Midasin (MDN1) in Gallus gallus

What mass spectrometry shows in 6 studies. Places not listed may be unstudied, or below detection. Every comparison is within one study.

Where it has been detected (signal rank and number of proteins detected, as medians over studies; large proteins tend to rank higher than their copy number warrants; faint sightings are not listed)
  bursa of Fabricius (Gallus gallus with Reticuloendotheliosis virus)  rank 480 of 5600 (1 study)
  DT40 cells  rank 500 of 4100 (1 study)
  chondrogenic micromass culture  rank 670 of 5900 (1 study)
  midbrain  rank 1500 of 5800 (1 study)
  brain  rank 2600 of 6300 (1 study)
  liver  rank 2600 of 5300 (1 study)

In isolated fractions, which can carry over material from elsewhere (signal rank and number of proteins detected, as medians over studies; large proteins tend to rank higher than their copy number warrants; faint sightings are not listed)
  DT40 cells, chromatin  rank 250 of 4200 (1 study)

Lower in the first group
  day 15 vs day 1 of chondrogenic culture [chondrogenic micromass cultures from chicken embryonic limb bud chondroprogenitor cells]: 2-fold (n=3)
  day 6 vs day 1 of chondrogenic culture [chondrogenic micromass cultures from chicken embryonic limb bud chondroprogenitor cells]: 1.9-fold (n=3)